PUM3 PUM-HD domain-containing protein, Gallus gallus

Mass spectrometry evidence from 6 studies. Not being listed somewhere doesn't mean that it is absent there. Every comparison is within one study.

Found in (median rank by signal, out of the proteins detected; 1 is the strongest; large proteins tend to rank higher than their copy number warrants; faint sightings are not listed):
* chondrogenic micromass culture; no. 1100 of 5900 (1 study)
* DT40 cells; no. 1000 of 5100 (2 studies, 800 to 1300)
* midbrain; no. 1400 of 5800 (1 study)
* bursa of Fabricius (Gallus gallus with Reticuloendotheliosis virus); no. 1600 of 5600 (1 study)
* liver; no. 2700 of 5300 (1 study)

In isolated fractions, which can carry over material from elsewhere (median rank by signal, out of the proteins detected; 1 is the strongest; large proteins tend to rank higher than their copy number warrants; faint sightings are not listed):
* DT40 cells, chromatin; no. 840 of 4200 (1 study)

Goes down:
* day 15 vs day 1 of chondrogenic culture, in chondrogenic micromass cultures from chicken embryonic limb bud chondroprogenitor cells: 1.9-fold (n=3)
* day 6 vs day 1 of chondrogenic culture, in chondrogenic micromass cultures from chicken embryonic limb bud chondroprogenitor cells: 2.5-fold (n=3)